== Acetyl-CoA carboxylase, biotin carboxylase, putative (PP_4067) in Pseudomonas putida ==

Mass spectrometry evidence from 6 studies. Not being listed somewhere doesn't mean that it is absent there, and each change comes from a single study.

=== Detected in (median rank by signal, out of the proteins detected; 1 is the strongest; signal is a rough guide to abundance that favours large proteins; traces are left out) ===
- cultured cells: rank 940 of 1800 (6 studies, 710 to 1200)

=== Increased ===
- acetate vs glucose as carbon source — Pseudomonas putida KT2440 wild-type strain cultures — 2.7× (n=3)
- 0.5 g/L isoprenol vs glucose — Pseudomonas putida KT2440 wild-type cells carrying plasmid pTE518 — 5× (n=2)
- 1 g/L isoprenol vs glucose — Pseudomonas putida KT2440 wild-type cells carrying plasmid pTE518 — 8.8× (n=2)
- 2 g/L isoprenol vs glucose — Pseudomonas putida KT2440 wild-type cells carrying plasmid pTE518 — 9.2× (n=2)
- 1 g/L isoprenol vs no isoprenol — Pseudomonas putida KT2440 carrying an empty vector — 5.5× (n=4); this study has 4 more such comparisons

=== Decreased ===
- acetate-evolved clone vs parental strain, both grown in 100 mM acetate — genome-reduced Pseudomonas putida KT2440 SEM1.4 cells grown on acetate minimal medium — 2.7× (n=4)